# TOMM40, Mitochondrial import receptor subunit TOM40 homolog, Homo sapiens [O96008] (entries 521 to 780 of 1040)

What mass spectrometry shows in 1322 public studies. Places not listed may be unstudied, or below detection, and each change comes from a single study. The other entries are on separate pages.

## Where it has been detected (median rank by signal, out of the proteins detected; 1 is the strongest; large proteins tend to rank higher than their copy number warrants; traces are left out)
LX-2 cells  no. 1900 of 7300 (2 studies, 1700 to 2000)
trophoblast stem cells  no. 1600 of 5200 (2 studies, 1000 to 2200)
ChiPS4 cells  no. 1400 of 3900 (1 study)
KCNR cells  no. 2100 of 8700 (1 study)
breast tumor  no. 1500 of 4400 (6 studies, 470 to 2700)
SKM-1 cells  no. 1700 of 6000 (1 study)
intestinal epithelial cell monolayers  no. 1700 of 5500 (1 study)
T47D cells  no. 1400 of 3800 (7 studies, 740 to 1500)
SU-DIPGXIII cells  no. 1100 of 2600 (1 study)
ascending colon  no. 1100 of 2300 (1 study)
pancreatic stroma  no. 1000 of 2000 (1 study)
colon mucosa  no. 1400 of 3700 (4 studies, 1100 to 2500)
pleura  no. 1700 of 5500 (1 study)
Burkitt lymphoma tumor  no. 1600 of 4900 (1 study)
lung tumor  no. 1600 of 4700 (5 studies, 940 to 2600)
peripheral blood leukocytes  no. 1400 of 4100 (1 study)
dermal lymphatic endothelial cells  no. 1500 of 4600 (1 study)
SW1710 cells  no. 1100 of 2500 (1 study)
SK-N-BE(2) cells (Homo sapiens with Human alphaherpesvirus 3)  no. 1700 of 5600 (1 study)
medulloblastoma tumor  no. 2100 of 8300 (1 study)
Mast97 cells  no. 2100 of 8700 (1 study)
HPDE cells  no. 1200 of 2500 (1 study)
MAST109 cells  no. 2200 of 8700 (1 study)
iPSC-derived midbrain dopaminergic neurons  no. 1900 of 6800 (2 studies, 1300 to 2500)
lung adenocarcinoma cells  no. 2000 of 7100 (2 studies, 1200 to 2700)
podocytes  no. 1200 of 2900 (1 study)
cortical organoids  no. 1600 of 4900 (4 studies, 760 to 2400)
Capan-2 cells  no. 1200 of 2400 (3 studies, 960 to 1300)
skull  no. 1700 of 5100 (1 study)
temporal cortex  no. 1600 of 4800 (2 studies, 1200 to 2100)
bone marrow leukemic blasts  no. 1100 of 2200 (1 study)
AC16 cells (Homo sapiens with Severe acute respiratory syndrome coronavirus 2)  no. 1600 of 4400 (1 study)
SW480 and SW620 cells  no. 1400 of 3700 (1 study)
HFF cells infected with parasites (Toxoplasma gondii with Homo sapiens)  no. 1500 of 4000 (1 study)
bone marrow mesenchymal progenitor cells  no. 1400 of 3500 (1 study)
RCC4 cells  no. 1900 of 6300 (1 study)
KMS-34 cells  no. 1600 of 4700 (1 study)
astrocytes (Homo sapiens with Human immunodeficiency virus 1 with Severe acute respiratory syndrome coronavirus 2)  no. 1800 of 5600 (1 study)
Hs 766T cells  no. 1200 of 2400 (2 studies, 1100 to 1200)
macrophages  no. 1500 of 3900 (1 study)
epidermal keratinocytes  no. 1400 of 3400 (2 studies, 440 to 2300)
U1 cells (Homo sapiens with Human immunodeficiency virus 1)  no. 1900 of 6400 (1 study)
AsPC-1 cells  no. 1500 of 4000 (3 studies, 760 to 1700)
esophagus  no. 1400 of 3400 (5 studies, 390 to 2100)
occipital artery  no. 1600 of 4200 (1 study)
neural stem cell spheroids  no. 1200 of 2600 (1 study)
urinary bladder  no. 1600 of 4600 (1 study)
chronic lymphocytic leukemia cells  no. 1500 of 3800 (3 studies, 910 to 2000)
MCF7 and T47D cells  no. 2100 of 7400 (1 study)
pericytes (Homo sapiens with Human immunodeficiency virus 1 with Severe acute respiratory syndrome coronavirus 2)  no. 2000 of 6500 (1 study)
lung  no. 1800 of 5300 (6 studies, 1100 to 5200)
olfactory neuroepithelial cells  no. 1300 of 2900 (1 study)
bone marrow reticulocytes  no. 1000 of 1700 (1 study)
brain organoids (Homo sapiens with Oropouche virus)  no. 1800 of 5200 (1 study)
astrocytes  no. 1700 of 4800 (2 studies, 1400 to 2000)
low-grade serous ovarian carcinoma cell lines  no. 1800 of 5500 (1 study)
astrocytes (Homo sapiens with Severe acute respiratory syndrome coronavirus 2)  no. 1800 of 5600 (1 study)
left ventricle myocardium  no. 1300 of 2700 (2 studies, 1100 to 1500)
HFFF-TERT fibroblasts (Homo sapiens with Vaccinia virus)  no. 2100 of 6900 (2 studies, 1800 to 2300)
vertebra bone marrow  no. 1800 of 5400 (1 study)
HFFF2 cells  no. 2000 of 6700 (1 study)
synovial membrane  no. 2100 of 7000 (1 study)
786-O cells  no. 1000 of 1600 (3 studies, 350 to 1100)
osteoblasts  no. 2100 of 7100 (1 study)
ovarian carcinoma  no. 1700 of 4400 (1 study)
kidney cortex  no. 1700 of 4600 (2 studies, 1500 to 1900)
pheochromocytoma cells  no. 1500 of 3600 (1 study)
pericytes (Homo sapiens with Severe acute respiratory syndrome coronavirus 2)  no. 2000 of 6500 (1 study)
SeAx cells  no. 1500 of 3500 (1 study)
SK-N-SH cells (Homo sapiens with Severe acute respiratory syndrome coronavirus 2)  no. 1700 of 4600 (1 study)
temporal artery  no. 1700 of 4200 (1 study)
heart  no. 1700 of 4200 (3 studies, 1200 to 1800)
THP-1 cells (Homo sapiens with Mycobacterium marinum)  no. 1400 of 3100 (1 study)
ovarian clear cell carcinoma cells  no. 2000 of 6100 (1 study)
high-grade glioma  no. 1800 of 4600 (1 study)
bone marrow mesenchymal stromal cells  no. 1800 of 4800 (2 studies, 1200 to 2400)
differentiated neurons  no. 1500 of 3200 (1 study)
left atrium  no. 1900 of 5300 (1 study)
HFFF-TERT fibroblasts  no. 2200 of 6900 (2 studies, 2000 to 2300)
pluripotent stem cell-derived neurons  no. 1700 of 4100 (1 study)
oral squamous cell carcinoma tissue  no. 1100 of 1700 (1 study)
brain microvascular endothelial cells  no. 1800 of 4900 (5 studies, 1000 to 1900)
skeletal muscle  no. 1700 of 4200 (5 studies, 1100 to 3200)
LM2 cells  no. 2200 of 7400 (1 study)
OMM2.5 cells  no. 1500 of 3400 (1 study)
thyroid gland  no. 1700 of 4100 (2 studies, 1500 to 1800)
right ventricle myocardium  no. 1300 of 2600 (1 study)
CD8+ CAR-T cells  no. 2100 of 6400 (1 study)
white matter  no. 1900 of 5200 (2 studies, 1800 to 2000)
dermal fibroblasts  no. 1900 of 5000 (9 studies, middle half 1700 to 2100)
CD3+ T cells  no. 1500 of 3100 (1 study)
HK-2 cells (Homo sapiens with Severe acute respiratory syndrome coronavirus 2)  no. 1700 of 4300 (1 study)
embryoid bodies  no. 2300 of 7200 (1 study)
brainstem  no. 1700 of 4000 (1 study)
myotubes  no. 1600 of 3700 (2 studies, 1000 to 2200)
blood platelets  no. 1600 of 3700 (2 studies, 1500 to 1700)
vertebra  no. 2000 of 5700 (1 study)
anterior lens capsule  no. 2000 of 5500 (1 study)
teratoma  no. 1600 of 3400 (1 study)
liver  no. 1900 of 4800 (17 studies, middle half 1600 to 2500)
urothelial cells  no. 2400 of 7500 (1 study)
colon  no. 1800 of 4400 (6 studies, 1200 to 2500)
K029A cells  no. 2200 of 6600 (1 study)
hepatocyte spheroids  no. 1500 of 3200 (3 studies, 1200 to 1600)
renal proximal tubular epithelial cells  no. 2400 of 7500 (1 study)
premotor cortex  no. 1700 of 3700 (1 study)
urothelial cells (Homo sapiens with BK polyomavirus)  no. 2400 of 7500 (1 study)
pancreatic duct-like organoids  no. 2000 of 5200 (2 studies, 820 to 3100)
cortical neurons  no. 1300 of 2200 (1 study)
epidermis  no. 1200 of 1900 (1 study)
blood  no. 1600 of 3400 (1 study)
neuroblastoma cells  no. 1700 of 3800 (1 study)
kidney  no. 1700 of 3600 (6 studies, 920 to 2300)
hepatocytes  no. 1700 of 3500 (7 studies, 1400 to 1800)
sonicate fluid  no. 1500 of 2700 (1 study)
low-density neutrophils  no. 1600 of 3200 (1 study)
regulatory T cells  no. 1600 of 3100 (1 study)
H292 cells  no. 1100 of 1700 (1 study)
monocyte-derived mature dendritic cells (Homo sapiens with Human alphaherpesvirus 1)  no. 1800 of 3900 (1 study)
HCA2 fibroblasts  no. 1200 of 2000 (1 study)
breast  no. 2200 of 5900 (3 studies, 1500 to 2200)
SiHa cells (Homo sapiens with Human papillomavirus type 16)  no. 1800 of 3900 (1 study)
conventional CD4+ T cells  no. 1500 of 3000 (1 study)
CD34+ bone marrow cells  no. 1800 of 4100 (1 study)
CFPAC-1 cells  no. 1300 of 2200 (2 studies, 1200 to 1500)
renal proximal tubular epithelial cells (Homo sapiens with BK polyomavirus)  no. 2500 of 7500 (1 study)
WI-38 cells  no. 1400 of 2500 (1 study)
skin  no. 1900 of 4200 (6 studies, 1400 to 2900)
brain  no. 2000 of 5100 (3 studies, 1900 to 2500)
activated CD4+ T cells  no. 1700 of 3400 (1 study)
olfactory bulb  no. 1600 of 3000 (2 studies, 1500 to 1700)
frontal cortex  no. 1800 of 3700 (2 studies, 1400 to 2200)
peripheral blood mononuclear cells  no. 2300 of 6100 (4 studies, 1000 to 3100)
aortic smooth muscle cells  no. 2100 of 5300 (1 study)
monocyte-derived mature dendritic cells (Homo sapiens with Human alphaherpesvirus 2)  no. 1800 of 3900 (1 study)
cardiac fibroblasts  no. 1600 of 3200 (2 studies, 1600 to 1700)
alveolar type 2 epithelial cells  no. 1500 of 2600 (1 study)
KGN cells  no. 1900 of 4100 (3 studies, 1800 to 2100)
NBL-S cells  no. 1800 of 3900 (1 study)
induced hepatocytes  no. 2200 of 5900 (1 study)
thyroid  no. 1300 of 1900 (1 study)
articular chondrocytes  no. 2500 of 7200 (1 study)
exocrine pancreas parenchyma  no. 1500 of 2500 (1 study)
neuroepithelial stem cells  no. 1700 of 3200 (1 study)
skin fibroblasts  no. 2000 of 4300 (8 studies, middle half 1600 to 2600)
OE33 cells  no. 2000 of 4600 (2 studies, 1600 to 2400)
coronary artery smooth muscle cells  no. 1800 of 3600 (2 studies, 1500 to 2100)
intermediate monocytes  no. 1900 of 4100 (1 study)
SK-N-BE(2)-C cells  no. 2100 of 4700 (1 study)
mature monocyte-derived dendritic cells (Homo sapiens with human herpesvirus 2)  no. 1900 of 3800 (1 study)
memory T cells  no. 2300 of 5500 (1 study)
pelvis  no. 2300 of 5400 (1 study)
RPTEC/TERT1 cells  no. 1800 of 3300 (2 studies, 1700 to 1900)
epidermis of skin equivalent  no. 1900 of 3700 (1 study)
LNCaP AI cells  no. 2500 of 6700 (1 study)
motor cortex  no. 1700 of 3000 (1 study)
BeWo b30 cells  no. 2000 of 4000 (1 study)
sputum  no. 1600 of 2600 (1 study)
CD34+ hematopoietic stem/progenitor cells  no. 2600 of 7000 (1 study)
ileum  no. 1900 of 3500 (1 study)
induced regulatory T cells  no. 1800 of 3500 (1 study)
lymph node  no. 1400 of 2000 (1 study)
cartilage chondrocytes  no. 1700 of 3100 (1 study)
iPSC-derived astrocytes (Homo sapiens with JC polyomavirus)  no. 2700 of 7600 (1 study)
testis  no. 2400 of 5700 (1 study)
mature monocyte-derived dendritic cells (Homo sapiens with human herpesvirus 1)  no. 1900 of 3800 (1 study)
bone marrow  no. 2000 of 3800 (2 studies, 1300 to 2600)
hTERT RPE-1 cells  no. 2800 of 7800 (2 studies, 2000 to 3600)
A-498 cells  no. 2300 of 5300 (2 studies, 1100 to 3600)
synovial fibroblasts  no. 2500 of 6000 (1 study)
right atrium  no. 2400 of 5200 (2 studies, 1800 to 2900)
kidney tubulointerstitium  no. 2700 of 6800 (1 study)
foreskin fibroblasts  no. 1800 of 3000 (3 studies, 1300 to 3500)
HFF-1 cells (Homo sapiens with Monkeypox virus)  no. 1800 of 3000 (1 study)
substantia nigra  no. 2300 of 5000 (2 studies, 1700 to 2900)
stem cell-derived islets  no. 2200 of 4700 (1 study)
kidney organoids  no. 2000 of 3800 (2 studies, 1300 to 2800)
stem cell-derived cardiomyocyte aggregates  no. 2100 of 4000 (1 study)
THP-1 macrophages (Homo sapiens with Vaccinia virus)  no. 2800 of 7200 (1 study)
mature monocyte-derived dendritic cells  no. 2000 of 3800 (1 study)
VL-17A cells  no. 2600 of 6100 (1 study)
esophageal epithelium  no. 1700 of 2500 (1 study)
monocyte-derived mature dendritic cells  no. 2100 of 3900 (1 study)
olfactory mucosa  no. 2000 of 3300 (1 study)
BJ-5ta cells  no. 2700 of 6400 (1 study)
pancreatic tumor epithelium  no. 1900 of 3200 (1 study)
SGBS preadipocytes  no. 1800 of 2600 (1 study)
stratum corneum  no. 2100 of 3500 (1 study)
myoblasts (Homo sapiens with Zika virus)  no. 2000 of 3300 (1 study)
platelets  no. 2100 of 3500 (3 studies, 1800 to 2400)
Tig120 fibroblasts  no. 2100 of 3500 (1 study)
nasal mucosa  no. 2200 of 4000 (1 study)
iris  no. 1900 of 2800 (1 study)
pancreatic tumor  no. 3200 of 8200 (2 studies, 2200 to 4300)
cultured adipocytes  no. 2800 of 6000 (1 study)
pancreas  no. 2900 of 6400 (2 studies, 2500 to 3200)
tumor  no. 2800 of 6200 (1 study)
luminal progenitor cells  no. 2800 of 5800 (1 study)
circulating osteoprogenitor cells  no. 1900 of 2900 (1 study)
pancreatic cancer cell lines  no. 2200 of 3500 (1 study)
bone marrow stromal stem cells  no. 2200 of 3700 (1 study)
GSC456 glioblastoma stem cells  no. 3100 of 7000 (1 study)
Flp-In 293 cells  no. 3200 of 7700 (1 study)
limbal epithelial stem cells  no. 2400 of 4100 (1 study)
HMEC-1 cells  no. 2200 of 3300 (1 study)
melanoma  no. 3300 of 7300 (3 studies, 2800 to 3700)
brown adipocytes  no. 2100 of 3100 (1 study)
midbrain organoids  no. 3000 of 6300 (1 study)
skin-derived mast cells  no. 2500 of 4100 (1 study)
exocrine pancreas  no. 3000 of 5800 (2 studies, 2600 to 3300)
colorectal adenoma  no. 2800 of 5200 (2 studies, 2700 to 2900)
iPSC-derived retinal pigment epithelium  no. 3400 of 7600 (1 study)
myoblasts  no. 2300 of 3400 (1 study)
pelvis bone marrow  no. 2900 of 5500 (1 study)
pancreatic islets  no. 3000 of 5800 (2 studies, 2900 to 3100)
hippocampus  no. 2700 of 4500 (2 studies, 2200 to 3100)
dentate gyrus  no. 2800 of 4900 (1 study)
pancreatic neuroendocrine neoplasm  no. 3400 of 7000 (1 study)
naive T cells  no. 3100 of 5400 (1 study)
soleus muscle  no. 2900 of 4700 (2 studies, 1900 to 3900)
skull bone marrow  no. 2800 of 4300 (1 study)
HaCaT cells (Homo sapiens with Human alphaherpesvirus 1)  no. 3400 of 5800 (1 study)
carotid atherosclerotic plaque  no. 3000 of 4400 (1 study)
CD4+CCR6+ T cells  no. 3200 of 5000 (1 study)
bone marrow plasma cells  no. 3200 of 4900 (2 studies, 2400 to 4000)
blood neutrophils  no. 3000 of 4300 (3 studies, 1700 to 3400)
stem cell-derived cerebral organoids  no. 3400 of 5600 (1 study)
neutrophils  no. 3300 of 5000 (1 study)
lymphoma cell lines  no. 5500 of 9100 (1 study)

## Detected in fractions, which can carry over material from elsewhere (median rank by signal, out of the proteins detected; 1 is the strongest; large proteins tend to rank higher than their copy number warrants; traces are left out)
HAP1 cells, mitochondria  no. 34 of 2700 (1 study)
P493-6 cells, membranes  no. 37 of 2700 (1 study)
K562 cells, mitochondria insoluble fraction  no. 51 of 2700 (1 study)
HEK293T cells, mitochondria  no. 62 of 2800 (3 studies, 18 to 96)
SHEP21N cells, membranes  no. 68 of 3200 (1 study)
lung adenocarcinoma cell lines, membranes  no. 73 of 2200 (1 study)
SH-SY5Y cells, mitochondria  no. 87 of 3000 (1 study)
HCT116 cells, mitochondria  no. 72 of 1900 (2 studies, 21 to 120)
U2OS cells, mitochondria  no. 82 of 2100 (1 study)
induced pluripotent stem cells, mitochondria-enriched membranes  no. 100 of 3300 (1 study)
SK-N-AS cells, plasma membrane  no. 130 of 4400 (1 study)
U2OS cells, mitochondrial membranes  no. 120 of 3600 (1 study)
K562 cells, mitochondria  no. 110 of 3100 (1 study)
HEK293 cells, exported nanoparticle-condensate complexes  no. 110 of 2500 (1 study)
PNT2 cells, membranes  no. 130 of 3000 (1 study)
Caco-2 cells, membranes  no. 120 of 2600 (1 study)
HEK293F cells, microsomes  no. 160 of 3500 (1 study)
neuroblastoma xenograft, plasma membrane  no. 180 of 4300 (1 study)
IMR-5 cells, plasma membrane  no. 200 of 4500 (1 study)
glioblastoma cells, mitochondria-associated membranes  no. 260 of 7500 (1 study)
HEK293 cells, mitochondria  no. 170 of 3100 (6 studies, 41 to 340)
SK-BR-3 cells, membranes  no. 150 of 2500 (1 study)
U2OS cells, mitochondria-enriched membranes  no. 200 of 3900 (1 study)
Kelly cells, plasma membrane  no. 220 of 3400 (1 study)
SK-N-BE(2)-C cells, plasma membrane  no. 270 of 4900 (1 study)
MDA-MB-231 cells, membranes  no. 270 of 4300 (1 study)
NCI-H358 tumoroids, extracellular matrix extract  no. 220 of 2500 (1 study)
K562 cells, mitochondria soluble fraction  no. 210 of 2200 (1 study)
HepG2 cells, mitochondria  no. 190 of 1700 (1 study)
MDS-L cells, nucleus  no. 230 of 2400 (1 study)
NCCIT cells, membranes  no. 270 of 3400 (1 study)